== Metal-dependent protein hydrolase (MJC20.7), Arabidopsis thaliana [F4K000] ==

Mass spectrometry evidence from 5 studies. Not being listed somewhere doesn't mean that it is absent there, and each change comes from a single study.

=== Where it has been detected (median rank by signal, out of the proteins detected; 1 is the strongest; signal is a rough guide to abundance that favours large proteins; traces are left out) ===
- mature pollen: rank 460 of 3700 (1 study)
- seed: rank 2100 of 7800 (1 study)

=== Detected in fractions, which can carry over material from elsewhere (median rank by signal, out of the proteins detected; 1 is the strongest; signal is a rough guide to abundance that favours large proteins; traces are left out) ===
- cell suspension culture, soluble fraction: rank 440 of 6000 (1 study)
- cotyledon, soluble fraction: rank 520 of 1800 (1 study)

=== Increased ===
- 48 h vs 26 h after imbibition, in seeds of Arabidopsis thaliana Col-0: 7.7× (n=3)